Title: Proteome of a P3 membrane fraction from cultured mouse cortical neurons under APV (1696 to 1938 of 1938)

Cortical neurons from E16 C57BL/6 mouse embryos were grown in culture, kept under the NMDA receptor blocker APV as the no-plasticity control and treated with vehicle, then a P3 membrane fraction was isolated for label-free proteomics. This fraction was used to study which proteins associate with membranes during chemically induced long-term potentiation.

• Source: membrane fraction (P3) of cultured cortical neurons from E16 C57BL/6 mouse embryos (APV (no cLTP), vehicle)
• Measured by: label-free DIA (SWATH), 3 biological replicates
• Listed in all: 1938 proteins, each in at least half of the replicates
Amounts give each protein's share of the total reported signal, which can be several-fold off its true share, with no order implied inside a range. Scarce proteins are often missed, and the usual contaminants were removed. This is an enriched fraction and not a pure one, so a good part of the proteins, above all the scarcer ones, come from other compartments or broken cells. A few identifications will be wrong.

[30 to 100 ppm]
Gene	Accession	Protein name
Adgrl3	Q80TS3	Adhesion G protein-coupled receptor L3
Ak3	Q9WTP7	GTP:AMP phosphotransferase AK3, mitochondrial
Akr1e2	Q9DCT1	1,5-anhydro-D-fructose reductase
Amdhd2	Q8JZV7	N-acetylglucosamine-6-phosphate deacetylase
Arfip1	G5E8V9	Arfaptin-1
Arl1	P61211	ADP-ribosylation factor-like protein 1
Bcan	Q61361	Brevican core protein
Bphl	Q8R164	Serine hydrolase BPHL
Bsg	P18572	Basigin
Caly	Q9DCA7	Neuron-specific vesicular protein calcyon
Ccdc6	D3YZP9	Coiled-coil domain-containing protein 6
Cdk17	Q8K0D0	Cyclin-dependent kinase 17
Ckmt1	P30275	Creatine kinase U-type, mitochondrial
Commd7	Q8BG94	COMM domain-containing protein 7
Cul9/Cul7	Q80TT8	Cullin-9
Cycs	P62897	Cytochrome c, somatic
Dctn6	Q9WUB4	Dynactin subunit 6
Ddx17	Q501J6	Probable ATP-dependent RNA helicase DDX17
Dgki	D3YWQ0	Diacylglycerol kinase iota
Dpp3	Q99KK7	Dipeptidyl peptidase 3
Edc3	Q8K2D3	Enhancer of mRNA-decapping protein 3
Eif4b	Q8BGD9	Eukaryotic translation initiation factor 4B
Elp2	Q91WG4	Elongator complex protein 2
Epha4	Q03137	Ephrin type-A receptor 4
Fam91a1	Q3UVG3	Protein FAM91A1
Fcsk	Q7TMC8	L-fucose kinase
Fdps	Q920E5	Farnesyl pyrophosphate synthase
Gdap1	O88741	Ganglioside-induced differentiation-associated protein 1
Hgs	Q99LI8	Hepatocyte growth factor-regulated tyrosine kinase substrate
Hibadh	Q99L13	3-hydroxyisobutyrate dehydrogenase, mitochondrial
Hid1	Q8R1F6	Protein HID1
Hmgb3	O54879	High mobility group protein B3
Hook3	Q8BUK6	Protein Hook homolog 3
Ipo4	Q8VI75	Importin-4
Irf2bpl	Q8K3X4	Probable E3 ubiquitin-protein ligase IRF2BPL
Isoc1	Q91V64	Isochorismatase domain-containing protein 1
Kifap3	P70188	Kinesin-associated protein 3
Lypla2	Q9WTL7	Acyl-protein thioesterase 2
Macroh2a2	Q8CCK0	Core histone macro-H2A.2
Mark3	Q03141	MAP/microtubule affinity-regulating kinase 3
Mcm4	P49717	DNA replication licensing factor MCM4
Mrpl4	Q9DCU6	Large ribosomal subunit protein uL4m
Mvp	Q9EQK5	Major vault protein
Naa30	Q8CES0	N-alpha-acetyltransferase 30
Ndrg1	Q62433	Protein NDRG1
Nf1	Q04690	Neurofibromin
Nt5dc3	Q3UHB1	5'-nucleotidase domain-containing protein 3
Nwd2	Q6P5U7	NACHT and WD repeat domain-containing protein 2
Pacsin1	Q61644	Protein kinase C and casein kinase substrate in neurons protein 1
Pam	P97467	Peptidyl-glycine alpha-amidating monooxygenase
Pfdn5	Q9WU28	Prefoldin subunit 5
Pgm1	Q9D0F9	Phosphoglucomutase-1
Pih1d1	Q9CQJ2	PIH1 domain-containing protein 1
Pip4k2a/Pip4k2b	O70172	Phosphatidylinositol 5-phosphate 4-kinase type-2 alpha
Pitpnc1	Q8K4R4	Cytoplasmic phosphatidylinositol transfer protein 1
Pls3	Q99K51	Plastin-3
Prepl	Q8C167	Prolyl endopeptidase-like
Prkar2a	P12367	cAMP-dependent protein kinase type II-alpha regulatory subunit
Prmt8	Q6PAK3	Protein arginine N-methyltransferase 8
Prpf8	Q99PV0	Pre-mRNA-processing-splicing factor 8
Rab11fip5	Q8R361	Rab11 family-interacting protein 5
Ric8a	Q3TIR3	Chaperone Ric-8A
Sccpdh	Q8R127	Saccharopine dehydrogenase-like oxidoreductase
Scg5	P12961	Neuroendocrine protein 7B2
Shmt2	Q9CZN7	Serine hydroxymethyltransferase, mitochondrial
Sipa1l1	Q8C0T5	Signal-induced proliferation-associated 1-like protein 1
Slc25a1	Q8JZU2	Tricarboxylate transport protein, mitochondrial
Snrnp200	Q6P4T2	U5 small nuclear ribonucleoprotein 200 kDa helicase
Sphkap	Q6NSW3	A-kinase anchor protein SPHKAP
Srgap3	Q812A2	SLIT-ROBO Rho GTPase-activating protein 3
Srprb	P47758	Signal recognition particle receptor subunit beta
Stx16	Q8BVI5	Syntaxin-16
Syngap1	F6SEU4	Ras/Rap GTPase-activating protein SynGAP
Tcaf1	Q8BNE1	TRPM8 channel-associated factor 1
Tm9sf2	P58021	Transmembrane 9 superfamily member 2
Tmem68	Q9D850	DGAT1/2-independent enzyme synthesizing storage lipids
Tomm70	Q9CZW5	Mitochondrial import receptor subunit TOM70
Top2b	Q64511	DNA topoisomerase 2-beta
Tppp	Q7TQD2	Tubulin polymerization-promoting protein
Usp8	Q80U87	Ubiquitin carboxyl-terminal hydrolase 8
Vcpip1	Q8CDG3	Deubiquitinating protein VCPIP1
Xpr1	Q9Z0U0	Solute carrier family 53 member 1

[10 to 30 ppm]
Gene name	Accession	Protein
Abcf3	Q8K268	ATP-binding cassette sub-family F member 3
Abhd16a	Q9Z1Q2	Phosphatidylserine lipase ABHD16A
Abi1	Q8CBW3	Abl interactor 1
Acadl	P51174	Long-chain specific acyl-CoA dehydrogenase, mitochondrial
Actr1b	Q8R5C5	Beta-centractin
Ago1	Q8CJG1	Protein argonaute-1
Alpl	P09242	Alkaline phosphatase, tissue-nonspecific isozyme
Ampd2	Q9DBT5	AMP deaminase 2
Arl2	Q9D0J4	ADP-ribosylation factor-like protein 2
Armc6	Q8BNU0	Armadillo repeat-containing protein 6
Asap1	Q9QWY8	Arf-GAP with SH3 domain, ANK repeat and PH domain-containing protein 1
Atad1	Q9D5T0	Outer mitochondrial transmembrane helix translocase
Atp5mk	Q78IK2	ATP synthase F(0) complex subunit k, mitochondrial
Atxn2	O70305	Ataxin-2
Brcc3	P46737	Lys-63-specific deubiquitinase BRCC36
Brk1	Q91VR8	Protein BRICK1
Cacng8	Q8VHW2	Voltage-dependent calcium channel gamma-8 subunit
Cadm4	Q8R464	Cell adhesion molecule 4
Camk4	P08414	Calcium/calmodulin-dependent protein kinase type IV
Camsap3	Q80VC9	Calmodulin-regulated spectrin-associated protein 3
Capns1	O88456	Calpain small subunit 1
Carm1	Q9WVG6	Histone-arginine methyltransferase CARM1
Ccar1	Q8CH18	Cell division cycle and apoptosis regulator protein 1
Ccdc85c	E9Q6B2	Coiled-coil domain-containing protein 85C
Cdh13	Q9WTR5	Cadherin-13
Cdh2	P15116	Cadherin-2
Ckap4	Q8BMK4	Cytoskeleton-associated protein 4
Clic4	Q9QYB1	Chloride intracellular channel protein 4
Clta	O08585	Clathrin light chain A
Cnot10	Q8BH15	CCR4-NOT transcription complex subunit 10
Cog8	Q9JJA2	Conserved oligomeric Golgi complex subunit 8
Cpsf3	Q9QXK7	Cleavage and polyadenylation specificity factor subunit 3
Cpt1c	Q8BGD5	Palmitoyl thioesterase CPT1C
Ctif	Q6PEE2	CBP80/20-dependent translation initiation factor
Dazap1	Q9JII5	DAZ-associated protein 1
Dclk2	Q6PGN3	Serine/threonine-protein kinase DCLK2
Dhcr24	Q8VCH6	Delta(24)-sterol reductase
Dhx29	Q6PGC1	ATP-dependent RNA helicase DHX29
Dhx57	Q6P5D3	Putative ATP-dependent RNA helicase DHX57
Dip2b	Q3UH60	Disco-interacting protein 2 homolog B
Dnaja2	Q9QYJ0	DnaJ homolog subfamily A member 2
Dock3	Q8CIQ7	Dedicator of cytokinesis protein 3
Dtd1	Q9DD18	D-aminoacyl-tRNA deacylase 1
Dtna	Q9D2N4	Dystrobrevin alpha
Eefsec	Q9JHW4	Selenocysteine-specific elongation factor
Enpp4	Q8BTJ4	Bis(5'-adenosyl)-triphosphatase enpp4
Ephb4/Epha4	P54761	Ephrin type-B receptor 4
Eps15l1	Q60902	Epidermal growth factor receptor substrate 15-like 1
Exoc5	Q3TPX4	Exocyst complex component 5
Faah	O08914	Fatty-acid amide hydrolase 1
Fgfr1/Lyn/Fyn	P16092	Fibroblast growth factor receptor 1
Fkbp15	Q6P9Q6	FK506-binding protein 15
Flii	Q9JJ28	Protein flightless-1 homolog
Gabrb3	P63080	Gamma-aminobutyric acid receptor subunit beta-3
Gmppb	Q8BTZ7	Mannose-1-phosphate guanylyltransferase catalytic subunit beta
Grcc10	O35127	Protein C10
Gsk3a	Q2NL51	Glycogen synthase kinase-3 alpha
H1-2/H1-3	P15864	Histone H1.2
Hagh	Q99KB8	Hydroxyacylglutathione hydrolase, mitochondrial
Hectd4	E9Q2E4	HECT domain E3 ubiquitin protein ligase 4
Hnrnpdl	Q9Z130	Heterogeneous nuclear ribonucleoprotein D-like
Hp1bp3	Q3TEA8	Heterochromatin protein 1-binding protein 3
Hspa14	Q99M31	Heat shock 70 kDa protein 14
Ids	Q08890	Iduronate 2-sulfatase
Kif2a	P28740	Kinesin-like protein KIF2A
Kit	P05532	Mast/stem cell growth factor receptor Kit
Ktn1	Q61595	Kinectin
Madd	Q80U28	MAP kinase-activating death domain protein
Mcm3	P25206	DNA replication licensing factor MCM3
Mcm6	P97311	DNA replication licensing factor MCM6
Meak7	Q8K0P3	MTOR-associated protein MEAK7
Metap1	Q8BP48	Methionine aminopeptidase 1
Mff	Q6PCP5	Mitochondrial fission factor
Mlec	Q6ZQI3	Malectin
Mms19	Q9D071	MMS19 nucleotide excision repair protein homolog
Mob4	Q6PEB6	MOB-like protein phocein
Mogs	Q80UM7	Mannosyl-oligosaccharide glucosidase
Mras	O08989	Ras-related protein M-Ras
Myo1c	Q9WTI7	Unconventional myosin-Ic
Naa38	Q9D2U5	N-alpha-acetyltransferase 38, NatC auxiliary subunit
Nae1	Q8VBW6	NEDD8-activating enzyme E1 regulatory subunit
Ncam2	O35136	Neural cell adhesion molecule 2
Ncbp1	Q3UYV9	Nuclear cap-binding protein subunit 1
Ncln	Q8VCM8	BOS complex subunit NCLN
Ndufa9	Q9DC69	NADH dehydrogenase [ubiquinone] 1 alpha subcomplex subunit 9, mitochondrial
Necap2	Q9D1J1	Adaptin ear-binding coat-associated protein 2
Nedd4/Nedd4l	P46935	E3 ubiquitin-protein ligase NEDD4
Nedd8	P29595	Ubiquitin-like protein NEDD8
Nif3l1	Q9EQ80	NIF3-like protein 1
Nrbp2	Q91V36	Nuclear receptor-binding protein 2
Nrdc	Q8BHG1	Nardilysin
Nudt16l1	Q8VHN8	Tudor-interacting repair regulator protein
Oxsr1	Q6P9R2	Serine/threonine-protein kinase OSR1
Pacsin2	Q9WVE8	Protein kinase C and casein kinase substrate in neurons protein 2
Pals1	Q9JLB2	Protein PALS1
Pbx1	P41778	Pre-B-cell leukemia transcription factor 1
Pdzd8	B9EJ80	PDZ domain-containing protein 8
Pex14	Q9R0A0	Peroxisomal membrane protein PEX14
Pfdn2	O70591	Prefoldin subunit 2
Phkb	Q7TSH2	Phosphorylase b kinase regulatory subunit beta
Phyhipl	Q8BGT8	Phytanoyl-CoA hydroxylase-interacting protein-like
Pin1	Q9QUR7	Peptidyl-prolyl cis-trans isomerase NIMA-interacting 1
Pip4k2c	Q91XU3	Phosphatidylinositol 5-phosphate 4-kinase type-2 gamma
Pip5k1c	O70161	Phosphatidylinositol 4-phosphate 5-kinase type-1 gamma
Pitpnm1	O35954	Membrane-associated phosphatidylinositol transfer protein 1
Plaa	P27612	Phospholipase A-2-activating protein
Plcl1	Q3USB7	Inactive phospholipase C-like protein 1
Plpbp	Q9Z2Y8	Pyridoxal phosphate homeostasis protein
Plxnd1	Q3UH93	Plexin-D1
Polr2b	Q8CFI7	DNA-directed RNA polymerase II subunit RPB2
Ppp1r12a	Q9DBR7	Protein phosphatase 1 regulatory subunit 12A
Ppp6c	Q9CQR6	Serine/threonine-protein phosphatase 6 catalytic subunit
Prkag2	Q91WG5	5'-AMP-activated protein kinase subunit gamma-2
Prss3b	Q9CPN9	trypsin
Ptgfrn	Q9WV91	Prostaglandin F2 receptor negative regulator
Ptprd	Q64487	Receptor-type tyrosine-protein phosphatase delta
Ptrh2	Q8R2Y8	Peptidyl-tRNA hydrolase 2, mitochondrial
Qdpr	Q8BVI4	Dihydropteridine reductase
Rap2a	Q80ZJ1	Ras-related protein Rap-2a
Rbm39	Q8VH51	RNA-binding protein 39
Rdh11	Q9QYF1	Retinol dehydrogenase 11
Rdh14	Q9ERI6	Retinol dehydrogenase 14
Rhog	P84096	Rho-related GTP-binding protein RhoG
Rnf213	E9Q555	E3 ubiquitin-protein ligase RNF213
Rph3a	P47708	Rabphilin-3A
Rufy2	Q8R4C2	RUN and FYVE domain-containing protein 2
Scn3a/Scn2a/Scn9a	A2ASI5	Sodium channel protein type 3 subunit alpha
Sdhc	Q9CZB0	Succinate dehydrogenase cytochrome b560 subunit, mitochondrial
Sec16a	E9QAT4	Protein transport protein Sec16A
Sfpq	Q8VIJ6	Splicing factor, proline- and glutamine-rich
Slc22a17	Q9D9E0	Solute carrier family 22 member 17
Slc9a6/Slc9a7	A1L3P4	Sodium/hydrogen exchanger 6
Snx9	Q91VH2	Sorting nexin-9
Sri	Q6P069	Sorcin
Ston2	Q8BZ60	Stonin-2
Stxbp3	Q60770	Syntaxin-binding protein 3
Tex10	Q3URQ0	Testis-expressed protein 10
Thyn1	Q91YJ3	Thymocyte nuclear protein 1
Tm7sf3	Q9CRG1	Transmembrane 7 superfamily member 3
Tnik	P83510	Traf2 and NCK-interacting protein kinase
Tomm34	Q9CYG7	Mitochondrial import receptor subunit TOM34
Tpm3	P21107	Tropomyosin alpha-3 chain
Trip12	G5E870	E3 ubiquitin-protein ligase TRIP12
Ubfd1	Q78JW9	Ubiquitin domain-containing protein UBFD1
Usp46/Usp12	P62069	Ubiquitin carboxyl-terminal hydrolase 46
Vps11	Q91W86	Vacuolar protein sorting-associated protein 11 homolog
Vps39	Q8R5L3	Vam6/Vps39-like protein
Wasf1	Q8R5H6	Actin-binding protein WASF1
Washc2	Q6PGL7	WASH complex subunit 2
Ythdc2	B2RR83	3'-5' RNA helicase YTHDC2

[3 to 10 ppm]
Gene name	Accession	Description
Afdn	Q9QZQ1	Afadin
Arsb	P50429	Arylsulfatase B
Diras2	Q5PR73	GTP-binding protein Di-Ras2
Exoc3	Q6KAR6	Exocyst complex component 3
Focad	A2AKG8	Focadhesin
Ptprn2	P80560	Receptor-type tyrosine-protein phosphatase N2
Rab3gap2	Q8BMG7	Rab3 GTPase-activating protein non-catalytic subunit
Rap2c	Q8BU31	Ras-related protein Rap-2c
Rftn2	Q8CHX7	Raftlin-2
Tmem254	P0DN89	Transmembrane protein 254
Trmt61a	Q80XC2	tRNA (adenine(58)-N(1))-methyltransferase catalytic subunit TRMT61A